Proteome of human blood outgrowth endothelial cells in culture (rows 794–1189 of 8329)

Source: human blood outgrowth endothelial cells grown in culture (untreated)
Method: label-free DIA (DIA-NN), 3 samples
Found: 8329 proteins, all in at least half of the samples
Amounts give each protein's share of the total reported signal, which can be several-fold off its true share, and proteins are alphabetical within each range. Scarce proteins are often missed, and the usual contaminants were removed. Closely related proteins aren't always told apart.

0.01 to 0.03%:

| gene name | protein id | protein |
| --- | --- | --- |
| AARS1 | P49588 | Alanine--tRNA ligase, cytoplasmic |
| ABCB7 | O75027 | Iron-sulfur clusters transporter ABCB7, mitochondrial |
| ACADVL | P49748 | Very long-chain specific acyl-CoA dehydrogenase, mitochondrial |
| ACO1 | P21399 | Cytoplasmic aconitate hydratase |
| ACOT9 | Q9Y305 | Acyl-coenzyme A thioesterase 9, mitochondrial |
| ACTR1A | P61163 | Alpha-centractin |
| ADA | P00813 | Adenosine deaminase |
| ADAM10 | O14672 | Disintegrin and metalloproteinase domain-containing protein 10 |
| ADRM1 | Q16186 | Proteasomal ubiquitin receptor ADRM1 |
| ADSS2 | P30520 | Adenylosuccinate synthetase isozyme 2 |
| AHSA1 | O95433 | Activator of 90 kDa heat shock protein ATPase homolog 1 |
| AIMP2 | Q13155 | Aminoacyl tRNA synthase complex-interacting multifunctional protein 2 |
| AK4 | P27144 | Adenylate kinase 4, mitochondrial |
| AKR7A2 | O43488 | Aflatoxin B1 aldehyde reductase member 2 |
| ALDH6A1 | Q02252 | Methylmalonate-semialdehyde/malonate-semialdehyde dehydrogenase [acylating], mitochondrial |
| ANGPTL4 | Q9BY76 | Angiopoietin-related protein 4 |
| AP1B1 | Q10567 | AP-1 complex subunit beta-1 |
| AP2A2 | O94973 | AP-2 complex subunit alpha-2 |
| AP3S1 | Q92572 | AP-3 complex subunit sigma-1 |
| API5 | Q9BZZ5 | Apoptosis inhibitor 5 |
| APOE | P02649 | Apolipoprotein E |
| ARF6 | P62330 | ADP-ribosylation factor 6 |
| ARHGAP18 | Q8N392 | Rho GTPase-activating protein 18 |
| ARL3 | P36405 | ADP-ribosylation factor-like protein 3 |
| ARL8B | Q9NVJ2 | ADP-ribosylation factor-like protein 8B |
| ASAH1 | Q13510 | Acid ceramidase |
| ASPH | Q12797 | Aspartyl/asparaginyl beta-hydroxylase |
| ATIC | P31939 | Bifunctional purine biosynthesis protein ATIC |
| ATL3 | Q6DD88 | Atlastin-3 |
| ATOX1 | O00244 | Copper transport protein ATOX1 |
| ATP2B4 | P23634 | Plasma membrane calcium-transporting ATPase 4 |
| ATP5MJ | P56378 | ATP synthase F(0) complex subunit j, mitochondrial |
| ATP5PB | P24539 | ATP synthase peripheral stalk subunit b, mitochondrial |
| ATP6V1A | P38606 | V-type proton ATPase catalytic subunit A |
| ATP6V1B1/ATP6V1B2 | P15313 | V-type proton ATPase subunit B, kidney isoform |
| ATP6V1B2 | P21281 | V-type proton ATPase subunit B, brain isoform |
| BCLAF1 | Q9NYF8 | Bcl-2-associated transcription factor 1 |
| BLVRA | P53004 | Biliverdin reductase A |
| BMPR2 | Q13873 | Bone morphogenetic protein receptor type-2 |
| BOD1L1 | Q8NFC6 | Biorientation of chromosomes in cell division protein 1-like 1 |
| BOLA2 | Q9H3K6 | BolA-like protein 2 |
| BPGM | P07738 | Bisphosphoglycerate mutase |
| BZW2 | Q9Y6E2 | eIF5-mimic protein 1 |
| CAD | P27708 | Multifunctional protein CAD |
| CAPN1 | P07384 | Calpain-1 catalytic subunit |
| CAPRIN1 | Q14444 | Caprin-1 |
| CARS1 | P49589 | Cysteine--tRNA ligase, cytoplasmic |
| CAST | P20810 | Calpastatin |
| CCAR2 | Q8N163 | Cell cycle and apoptosis regulator protein 2 |
| CD109 | Q6YHK3 | CD109 antigen |
| CD44 | P16070 | CD44 antigen |
| CD81 | P60033 | CD81 antigen |
| CEPT1 | Q9Y6K0 | Choline/ethanolaminephosphotransferase 1 |
| CFL2 | Q9Y281 | Cofilin-2 |
| CHCHD2 | Q9Y6H1 | Coiled-coil-helix-coiled-coil-helix domain-containing protein 2 |
| CIRBP | Q14011 | Cold-inducible RNA-binding protein |
| CLEC14A | Q86T13 | C-type lectin domain family 14 member A |
| CLN5 | O75503 | Bis(monoacylglycero)phosphate synthase CLN5 |
| CLTB | P09497 | Clathrin light chain B |
| CLU | P10909 | Clusterin |
| CMBL | Q96DG6 | Carboxymethylenebutenolidase homolog |
| COL8A1 | P27658 | Collagen alpha-1(VIII) chain |
| COPE | O14579 | Coatomer subunit epsilon |
| COPG1 | Q9Y678 | Coatomer subunit gamma-1 |
| COPZ1 | P61923 | Coatomer subunit zeta-1 |
| COX5A | P20674 | Cytochrome c oxidase subunit 5A, mitochondrial |
| COX6B1 | P14854 | Cytochrome c oxidase subunit 6B1 |
| COX7C | P15954 | Cytochrome c oxidase subunit 7C, mitochondrial |
| CPNE1 | Q99829 | Copine-1 |
| CPSF6 | Q16630 | Cleavage and polyadenylation specificity factor subunit 6 |
| CPT1A | P50416 | Carnitine O-palmitoyltransferase 1, liver isoform |
| CRK | P46108 | Adapter molecule crk |
| CRYZ | Q08257 | Quinone oxidoreductase |
| CSK | P41240 | Tyrosine-protein kinase CSK |
| CSNK2B | P67870 | Casein kinase II subunit beta |
| CTSA | P10619 | Lysosomal protective protein |
| CTSL | P07711 | Procathepsin L |
| CYC1 | P08574 | Cytochrome c1, heme protein, mitochondrial |
| CYCS | P99999 | Cytochrome c |
| DARS1 | P14868 | Aspartate--tRNA ligase, cytoplasmic |
| DBNL | Q9UJU6 | Drebrin-like protein |
| DCTN1 | Q14203 | Dynactin subunit 1 |
| DDX39B | Q13838 | Spliceosome RNA helicase DDX39B |
| DECR1 | Q16698 | 2,4-dienoyl-CoA reductase [(3E)-enoyl-CoA-producing], mitochondrial |
| DERL1 | Q9BUN8 | Derlin-1 |
| DHX15 | O43143 | ATP-dependent RNA helicase DHX15 |
| DLD | P09622 | Dihydrolipoyl dehydrogenase, mitochondrial |
| DNAJB11 | Q9UBS4 | DnaJ homolog subfamily B member 11 |
| DNAJC10 | Q8IXB1 | DnaJ homolog subfamily C member 10 |
| DNAJC3 | Q13217 | DnaJ homolog subfamily C member 3 |
| DPP3 | Q9NY33 | Dipeptidyl peptidase 3 |
| DYNC1I2 | Q13409 | Cytoplasmic dynein 1 intermediate chain 2 |
| DYNC1LI2 | O43237 | Cytoplasmic dynein 1 light intermediate chain 2 |
| DYNLL1 | P63167 | Dynein light chain 1, cytoplasmic |
| DYNLRB1 | Q9NP97 | Dynein light chain roadblock-type 1 |
| ECHS1 | P30084 | Enoyl-CoA hydratase, mitochondrial |
| EDC3 | Q96F86 | Enhancer of mRNA-decapping protein 3 |
| EIF2S1 | P05198 | Eukaryotic translation initiation factor 2 subunit 1 |
| EIF3A | Q14152 | Eukaryotic translation initiation factor 3 subunit A |
| EIF3B | P55884 | Eukaryotic translation initiation factor 3 subunit B |
| EIF3D | O15371 | Eukaryotic translation initiation factor 3 subunit D |
| EIF3E | P60228 | Eukaryotic translation initiation factor 3 subunit E |
| EIF3F | O00303 | Eukaryotic translation initiation factor 3 subunit F |
| EIF3G | O75821 | Eukaryotic translation initiation factor 3 subunit G |
| EIF3L | Q9Y262 | Eukaryotic translation initiation factor 3 subunit L |
| EIF4A2 | Q14240 | Eukaryotic initiation factor 4A-II |
| EIF4E | P06730 | Eukaryotic translation initiation factor 4E |
| EIF4G2 | P78344 | Eukaryotic translation initiation factor 4 gamma 2 |
| ELOC | Q15369 | Elongin-C |
| EPB41L3 | Q9Y2J2 | Band 4.1-like protein 3 |
| EPHA2 | P29317 | Ephrin type-A receptor 2 |
| ERAP1 | Q9NZ08 | Endoplasmic reticulum aminopeptidase 1 |
| ERGIC1 | Q969X5 | Endoplasmic reticulum-Golgi intermediate compartment protein 1 |
| ESAM | Q96AP7 | Endothelial cell-selective adhesion molecule |
| EXOC4 | Q96A65 | Exocyst complex component 4 |
| FARSB | Q9NSD9 | Phenylalanine--tRNA ligase beta subunit |
| FBLIM1 | Q8WUP2 | Filamin-binding LIM protein 1 |
| FBN1 | P35555 | Fibrillin-1 |
| FDXR | P22570 | NADPH:adrenodoxin oxidoreductase, mitochondrial |
| FH | P07954 | Fumarate hydratase, mitochondrial |
| FIS1 | Q9Y3D6 | Mitochondrial fission 1 protein |
| FKBP3 | Q00688 | Peptidyl-prolyl cis-trans isomerase FKBP3 |
| FKBP4 | Q02790 | Peptidyl-prolyl cis-trans isomerase FKBP4 |
| FLOT2 | Q14254 | Flotillin-2 |
| FXR1 | P51114 | RNA-binding protein FXR1 |
| GALK1 | P51570 | Galactokinase |
| GALNT2 | Q10471 | Polypeptide N-acetylgalactosaminyltransferase 2 |
| GCN1 | Q92616 | Stalled ribosome sensor GCN1 |
| GDI1 | P31150 | Rab GDP dissociation inhibitor alpha |
| GET3 | O43681 | ATPase GET3 |
| GFUS | Q13630 | GDP-L-fucose synthase |
| GGH | Q92820 | Gamma-glutamyl hydrolase |
| GLRX | P35754 | Glutaredoxin-1 |
| GNA11 | P29992 | Guanine nucleotide-binding protein subunit alpha-11 |
| GPX4 | P36969 | Phospholipid hydroperoxide glutathione peroxidase GPX4 |
| GRHPR | Q9UBQ7 | Glyoxylate reductase/hydroxypyruvate reductase |
| GSR | P00390 | Glutathione reductase, mitochondrial |
| GSS | P48637 | Glutathione synthetase |
| GSTK1 | Q9Y2Q3 | Glutathione S-transferase kappa 1 |
| GYG1 | P46976 | Glycogenin-1 |
| H2AZ1/H2AZ2 | P0C0S5 | Histone H2A.Z |
| HACD3 | Q9P035 | Very-long-chain (3R)-3-hydroxyacyl-CoA dehydratase 3 |
| HAGH | Q16775 | Hydroxyacylglutathione hydrolase, mitochondrial |
| HARS1 | P12081 | Histidine--tRNA ligase, cytoplasmic |
| HMGA2 | P52926 | High mobility group protein HMGI-C |
| HMOX1 | P09601 | Heme oxygenase 1 |
| HNRNPH3 | P31942 | Heterogeneous nuclear ribonucleoprotein H3 |
| HNRNPR | O43390 | Heterogeneous nuclear ribonucleoprotein R |
| HP1BP3 | Q5SSJ5 | Heterochromatin protein 1-binding protein 3 |
| HPCAL1 | P37235 | Hippocalcin-like protein 1 |
| HSD17B10 | Q99714 | 3-hydroxyacyl-CoA dehydrogenase type-2 |
| HSD17B4 | P51659 | Peroxisomal multifunctional enzyme type 2 |
| HYI | Q5T013 | Putative hydroxypyruvate isomerase |
| ILK | Q13418 | Scaffold protein ILK |
| IMMT | Q16891 | MICOS complex subunit MIC60 |
| IPO5 | O00410 | Importin-5 |
| IPO7 | O95373 | Importin-7 |
| IPO9 | Q96P70 | Importin-9 |
| IRGQ | Q8WZA9 | Immunity-related GTPase family Q protein |
| ITGA2 | P17301 | Integrin alpha-2 |
| ITGB3 | P05106 | Integrin beta-3 |
| JPT1 | Q9UK76 | Jupiter microtubule associated homolog 1 |
| JUP | P14923 | Junction plakoglobin |
| KARS1 | Q15046 | Lysine--tRNA ligase |
| KIF5B | P33176 | Kinesin-1 heavy chain |
| KIF5C/KIF5B | O60282 | Kinesin heavy chain isoform 5C |
| KPNA3 | O00505 | Importin subunit alpha-4 |
| KPNA6 | O60684 | Importin subunit alpha-7 |
| LARS1 | Q9P2J5 | Leucine--tRNA ligase, cytoplasmic |
| LETM1 | O95202 | Mitochondrial proton/calcium exchanger protein |
| LGALS3 | P17931 | Galectin-3 |
| LMAN1 | P49257 | Protein ERGIC-53 |
| LOXL2 | Q9Y4K0 | Lysyl oxidase homolog 2 |
| LPCAT2 | Q7L5N7 | Lysophosphatidylcholine acyltransferase 2 |
| LPP | Q93052 | Lipoma-preferred partner |
| LSM3 | P62310 | U6 snRNA-associated Sm-like protein LSm3 |
| LSM4 | Q9Y4Z0 | U6 snRNA-associated Sm-like protein LSm4 |
| MAGED2 | Q9UNF1 | Melanoma-associated antigen D2 |
| MAN2B1 | O00754 | Lysosomal alpha-mannosidase |
| MAP1B | P46821 | Microtubule-associated protein 1B |
| MAP1S | Q66K74 | Microtubule-associated protein 1S |
| MAP2K1 | Q02750 | Dual specificity mitogen-activated protein kinase kinase 1 |
| MAPK3 | P27361 | Mitogen-activated protein kinase 3 |
| MAPRE1 | Q15691 | Microtubule-associated protein RP/EB family member 1 |
| MARCKSL1 | P49006 | MARCKS-related protein |
| MAT2A | P31153 | S-adenosylmethionine synthase isoform type-2 |
| MAT2B | Q9NZL9 | Methionine adenosyltransferase 2 subunit beta |
| MATR3 | P43243 | Matrin-3 |
| MBOAT7 | Q96N66 | Membrane-bound acylglycerophosphatidylinositol O-acyltransferase MBOAT7 |
| MCTS1 | Q9ULC4 | Malignant T-cell-amplified sequence 1 |
| MICAL2 | O94851 | [F-actin]-monooxygenase MICAL2 |
| MMP14 | P50281 | Matrix metalloproteinase-14 |
| MPDU1 | O75352 | Mannose-P-dolichol utilization defect 1 protein |
| MT-ATP6 | P00846 | ATP synthase F(0) complex subunit a |
| MT2A/MT1E/MT1X | P02795 | Metallothionein-2 |
| MTCH2 | Q9Y6C9 | Mitochondrial carrier homolog 2 |
| MTDH | Q86UE4 | Protein LYRIC |
| MTHFD1 | P11586 | C-1-tetrahydrofolate synthase, cytoplasmic |
| MYADM | Q96S97 | Myeloid-associated differentiation marker |
| MYCT1 | Q8N699 | Myc target protein 1 |
| MYDGF | Q969H8 | Myeloid-derived growth factor |
| MYO1D | O94832 | Unconventional myosin-Id |
| MYO6 | Q9UM54 | Unconventional myosin-VI |
| NAA15 | Q9BXJ9 | N-alpha-acetyltransferase 15, NatA auxiliary subunit |
| NAP1L4 | Q99733 | Nucleosome assembly protein 1-like 4 |
| NAPA | P54920 | Alpha-soluble NSF attachment protein |
| NDUFB10 | O96000 | NADH dehydrogenase [ubiquinone] 1 beta subcomplex subunit 10 |
| NDUFV2 | P19404 | NADH dehydrogenase [ubiquinone] flavoprotein 2, mitochondrial |
| NHP2 | Q9NX24 | H/ACA ribonucleoprotein complex subunit 2 |
| NIPSNAP1 | Q9BPW8 | Protein NipSnap homolog 1 |
| NNT | Q13423 | NAD(P) transhydrogenase, mitochondrial |
| NOP58 | Q9Y2X3 | Nucleolar protein 58 |
| NSDHL | Q15738 | Sterol-4-alpha-carboxylate 3-dehydrogenase, decarboxylating |
| NSF | P46459 | Vesicle-fusing ATPase |
| NSFL1C | Q9UNZ2 | NSFL1 cofactor p47 |
| NUCB1 | Q02818 | Nucleobindin-1 |
| NUCKS1 | Q9H1E3 | Nuclear ubiquitous casein and cyclin-dependent kinase substrate 1 |
| NUDC | Q9Y266 | Nuclear migration protein nudC |
| NUDT21 | O43809 | Cleavage and polyadenylation specificity factor subunit 5 |
| NUP93 | Q8N1F7 | Nuclear pore complex protein Nup93 |
| OAT | P04181 | Ornithine aminotransferase, mitochondrial |
| OCIAD2 | Q56VL3 | OCIA domain-containing protein 2 |
| OSTF1 | Q92882 | Osteoclast-stimulating factor 1 |
| OXSR1 | O95747 | Serine/threonine-protein kinase OSR1 |
| P3H1 | Q32P28 | Prolyl 3-hydroxylase 1 |
| PABPC4 | Q13310 | Polyadenylate-binding protein 4 |
| PAICS | P22234 | Bifunctional phosphoribosylaminoimidazole carboxylase/phosphoribosylaminoimidazole succinocarboxamide synthetase |
| PALMD | Q9NP74 | Palmdelphin |
| PAPSS2 | O95340 | Bifunctional 3'-phosphoadenosine 5'-phosphosulfate synthase 2 |
| PCMT1 | P22061 | Protein-L-isoaspartate(D-aspartate) O-methyltransferase |
| PCNA | P12004 | Proliferating cell nuclear antigen |
| PCYOX1 | Q9UHG3 | Prenylcysteine oxidase 1 |
| PDCD5 | O14737 | Programmed cell death protein 5 |
| PDCD6 | O75340 | Programmed cell death protein 6 |
| PDHA1 | P08559 | Pyruvate dehydrogenase E1 component subunit alpha, somatic form, mitochondrial |
| PDHB | P11177 | Pyruvate dehydrogenase E1 component subunit beta, mitochondrial |
| PDLIM3 | Q53GG5 | PDZ and LIM domain protein 3 |
| PDLIM4 | P50479 | PDZ and LIM domain protein 4 |
| PDS5A | Q29RF7 | Sister chromatid cohesion protein PDS5 homolog A |
| PDXK | O00764 | Pyridoxal kinase |
| PFDN1 | O60925 | Prefoldin subunit 1 |
| PFDN6 | O15212 | Prefoldin subunit 6 |
| PGM2L1 | Q6PCE3 | Glucose 1,6-bisphosphate synthase |
| PGM3 | O95394 | Phosphoacetylglucosamine mutase |
| PGRMC1 | O00264 | Membrane-associated progesterone receptor component 1 |
| PHPT1 | Q9NRX4 | 14 kDa phosphohistidine phosphatase |
| PML | P29590 | Protein PML |
| PMM2 | O15305 | Phosphomannomutase 2 |
| PODXL | O00592 | Podocalyxin |
| PPIC | P45877 | Peptidyl-prolyl cis-trans isomerase C |
| PPM1F | P49593 | Protein phosphatase 1F |
| PPP1R14B | Q96C90 | Protein phosphatase 1 regulatory subunit 14B |
| PPP1R18 | Q6NYC8 | Phostensin |
| PPP2R2A | P63151 | Serine/threonine-protein phosphatase 2A 55 kDa regulatory subunit B alpha isoform |
| PRAF2 | O60831 | PRA1 family protein 2 |
| PREP | P48147 | Prolyl endopeptidase |
| PRKACA/PRKACB | P17612 | cAMP-dependent protein kinase catalytic subunit alpha |
| PRKAR1A | P10644 | cAMP-dependent protein kinase type I-alpha regulatory subunit |
| PRKAR2A | P13861 | cAMP-dependent protein kinase type II-alpha regulatory subunit |
| PRPF19 | Q9UMS4 | Pre-mRNA-processing factor 19 |
| PSMA2 | P25787 | Proteasome subunit alpha type-2 |
| PSMA4 | P25789 | Proteasome subunit alpha type-4 |
| PSMB3 | P49720 | Proteasome subunit beta type-3 |
| PSMB4 | P28070 | Proteasome subunit beta type-4 |
| PSMB5 | P28074 | Proteasome subunit beta type-5 |
| PSMB6 | P28072 | Proteasome subunit beta type-6 |
| PSMB7 | Q99436 | Proteasome subunit beta type-7 |
| PSMC5 | P62195 | 26S proteasome regulatory subunit 8 |
| PSMC6 | P62333 | 26S proteasome regulatory subunit 10B |
| PSMD1 | Q99460 | 26S proteasome non-ATPase regulatory subunit 1 |
| PSMD11 | O00231 | 26S proteasome non-ATPase regulatory subunit 11 |
| PSMD12 | O00232 | 26S proteasome non-ATPase regulatory subunit 12 |
| PSMD13 | Q9UNM6 | 26S proteasome non-ATPase regulatory subunit 13 |
| PSMD14 | O00487 | 26S proteasome non-ATPase regulatory subunit 14 |
| PSMD3 | O43242 | 26S proteasome non-ATPase regulatory subunit 3 |
| PSMD4 | P55036 | 26S proteasome non-ATPase regulatory subunit 4 |
| PSMD5 | Q16401 | 26S proteasome non-ATPase regulatory subunit 5 |
| PSMD6 | Q15008 | 26S proteasome non-ATPase regulatory subunit 6 |
| PSMD7 | P51665 | 26S proteasome non-ATPase regulatory subunit 7 |
| PTGR1 | Q14914 | Prostaglandin reductase 1 |
| PTPA | Q15257 | Serine/threonine-protein phosphatase 2A activator |
| PVR | P15151 | Poliovirus receptor |
| PYGB | P11216 | Glycogen phosphorylase, brain form |
| QARS1 | P47897 | Glutamine--tRNA ligase |
| RAB11B | Q15907 | Ras-related protein Rab-11B |
| RAB13 | P51153 | Ras-related protein Rab-13 |
| RAB1B | Q9H0U4 | Ras-related protein Rab-1B |
| RAI14 | Q9P0K7 | Ankycorbin |
| RALY | Q9UKM9 | RNA-binding protein Raly |
| RARS1 | P54136 | Arginine--tRNA ligase, cytoplasmic |
| RASIP1 | Q5U651 | Ras-interacting protein 1 |
| RBM14 | Q96PK6 | RNA-binding protein 14 |
| RBM4B/RBM4 | Q9BQ04 | RNA-binding protein 4B |
| RCC1 | P18754 | Regulator of chromosome condensation |
| RECQL | P46063 | ATP-dependent DNA helicase Q1 |
| REEP5 | Q00765 | Receptor expression-enhancing protein 5 |
| RER1 | O15258 | Protein RER1 |
| REXO2 | Q9Y3B8 | Oligoribonuclease, mitochondrial |
| RHOG | P84095 | Rho-related GTP-binding protein RhoG |
| RMDN3 | Q96TC7 | Regulator of microtubule dynamics protein 3 |
| RNPEP | Q9H4A4 | Aminopeptidase B |
| RNPS1 | Q15287 | RNA-binding protein with serine-rich domain 1 |
| RO60 | P10155 | RNA-binding protein RO60 |
| RPL37A | P61513 | Large ribosomal subunit protein eL43 |
| RRAS | P10301 | Ras-related protein R-Ras |
| RSL1D1 | O76021 | Ribosomal L1 domain-containing protein 1 |
| RTF1 | Q92541 | RNA polymerase-associated protein RTF1 homolog |
| RUVBL2 | Q9Y230 | RuvB-like 2 |
| S100A16 | Q96FQ6 | Protein S100-A16 |
| SAP18 | O00422 | Histone deacetylase complex subunit SAP18 |
| SARNP | P82979 | SAP domain-containing ribonucleoprotein |
| SARS1 | P49591 | Serine--tRNA ligase, cytoplasmic |
| SBDS | Q9Y3A5 | Ribosome maturation protein SBDS |
| SCCPDH | Q8NBX0 | Saccharopine dehydrogenase-like oxidoreductase |
| SCRN1 | Q12765 | Secernin-1 |
| SDCBP | O00560 | Syntenin-1 |
| SEC61A1 | P61619 | Protein transport protein Sec61 subunit alpha isoform 1 |
| SELENOF | O60613 | Selenoprotein F |
| SEPTIN9 | Q9UHD8 | Septin-9 |
| SF3A3 | Q12874 | Splicing factor 3A subunit 3 |
| SF3B2 | Q13435 | Splicing factor 3B subunit 2 |
| SFXN1 | Q9H9B4 | Sideroflexin-1 |
| SH3BGRL | O75368 | Adapter SH3BGRL |
| SH3GL1 | Q99961 | Endophilin-A2 |
| SKP1 | P63208 | S-phase kinase-associated protein 1 |
| SLC16A3 | O15427 | Monocarboxylate transporter 4 |
| SLC25A1 | P53007 | Tricarboxylate transport protein, mitochondrial |
| SLC2A1 | P11166 | Solute carrier family 2, facilitated glucose transporter member 1 |
| SNAP23 | O00161 | Synaptosomal-associated protein 23 |
| SNRNP200 | O75643 | U5 small nuclear ribonucleoprotein 200 kDa helicase |
| SNRPD1 | P62314 | Small nuclear ribonucleoprotein Sm D1 |
| SNRPD3 | P62318 | Small nuclear ribonucleoprotein Sm D3 |
| SNRPGP15/SNRPG | A8MWD9 | Putative small nuclear ribonucleoprotein G-like protein 15 |
| SNTB2 | Q13425 | Beta-2-syntrophin |
| SNX12 | Q9UMY4 | Sorting nexin-12 |
| SORBS2 | O94875 | Sorbin and SH3 domain-containing protein 2 |
| SPCS3 | P61009 | Signal peptidase complex subunit 3 |
| SQOR | Q9Y6N5 | Sulfide:quinone oxidoreductase, mitochondrial |
| SRP14 | P37108 | Signal recognition particle 14 kDa protein |
| SRP9 | P49458 | Signal recognition particle 9 kDa protein |
| SRRM2 | Q9UQ35 | Serine/arginine repetitive matrix protein 2 |
| SRSF11 | Q05519 | Serine/arginine-rich splicing factor 11 |
| SRSF9 | Q13242 | Serine/arginine-rich splicing factor 9 |
| SSBP1 | Q04837 | Single-stranded DNA-binding protein, mitochondrial |
| STAB1 | Q9NY15 | Stabilin-1 |
| STOML2 | Q9UJZ1 | Stomatin-like protein 2, mitochondrial |
| STRAP | Q9Y3F4 | Serine-threonine kinase receptor-associated protein |
| STT3B | Q8TCJ2 | Dolichyl-diphosphooligosaccharide--protein glycosyltransferase subunit STT3B |
| STX7 | O15400 | Syntaxin-7 |
| SUCLG1 | P53597 | Succinate--CoA ligase [ADP/GDP-forming] subunit alpha, mitochondrial |
| SUMO1 | P63165 | Small ubiquitin-related modifier 1 |
| SWAP70 | Q9UH65 | Switch-associated protein 70 |
| TAGLN | Q01995 | Transgelin |
| TAPBP | O15533 | Tapasin |
| TARS1 | P26639 | Threonine--tRNA ligase 1, cytoplasmic |
| TARS3/TARS1 | A2RTX5 | Threonine--tRNA ligase 2, cytoplasmic |
| TAX1BP3 | O14907 | Tax1-binding protein 3 |
| TES | Q9UGI8 | Testin |
| TFG | Q92734 | Protein TFG |
| TFRC | P02786 | Transferrin receptor protein 1 |
| TJP2 | Q9UDY2 | Tight junction protein 2 |
| TM9SF3 | Q9HD45 | Transmembrane 9 superfamily member 3 |
| TMA7 | Q9Y2S6 | Translation machinery-associated protein 7 |
| TMEM165 | Q9HC07 | Putative divalent cation/proton antiporter TMEM165 |
| TMEM30A | Q9NV96 | Cell cycle control protein 50A |
| TMEM33 | P57088 | Transmembrane protein 33 |
| TMOD3 | Q9NYL9 | Tropomodulin-3 |
| TOMM22 | Q9NS69 | Mitochondrial import receptor subunit TOM22 homolog |
| TRIM25 | Q14258 | E3 ubiquitin/ISG15 ligase TRIM25 |
| TSPO | P30536 | Translocator protein |
| TUBB4B/TUBB2A/TUBB2B | P68371 | Tubulin beta-4B chain |
| U2AF1 | Q01081 | Splicing factor U2AF 35 kDa subunit |
| U2AF2 | P26368 | Splicing factor U2AF 65 kDa subunit |
| UBA2 | Q9UBT2 | SUMO-activating enzyme subunit 2 |
| UBA6 | A0AVT1 | Ubiquitin-like modifier-activating enzyme 6 |
| UBAP2L | Q14157 | Ubiquitin-associated protein 2-like |
| UBE2D3/UBE2D2 | P61077 | Ubiquitin-conjugating enzyme E2 D3 |
| UBE2K | P61086 | Ubiquitin-conjugating enzyme E2 K |
| UBE2M | P61081 | NEDD8-conjugating enzyme Ubc12 |
| UFC1 | Q9Y3C8 | Ubiquitin-fold modifier-conjugating enzyme 1 |
| UFM1 | P61960 | Ubiquitin-fold modifier 1 |
| UGGT1 | Q9NYU2 | UDP-glucose:glycoprotein glucosyltransferase 1 |
| UQCRFS1 | P47985 | Cytochrome b-c1 complex subunit Rieske, mitochondrial |
| USO1 | O60763 | General vesicular transport factor p115 |
| USP14 | P54578 | Ubiquitin carboxyl-terminal hydrolase 14 |
| VBP1 | P61758 | Prefoldin subunit 3 |
| VCAN | P13611 | Versican core protein |
| VKORC1 | Q9BQB6 | Vitamin K epoxide reductase complex subunit 1 |
| VKORC1L1 | Q8N0U8 | Vitamin K epoxide reductase complex subunit 1-like protein 1 |
| VPS29 | Q9UBQ0 | Vacuolar protein sorting-associated protein 29 |
| WWTR1 | Q9GZV5 | WW domain-containing transcription regulator protein 1 |
| YARS1 | P54577 | Tyrosine--tRNA ligase, cytoplasmic |
| YBX3 | P16989 | Y-box-binding protein 3 |
| YKT6 | O15498 | Synaptobrevin homolog YKT6 |
| YWHAH | Q04917 | 14-3-3 protein eta |
| ZZEF1 | O43149 | Zinc finger ZZ-type and EF-hand domain-containing protein 1 |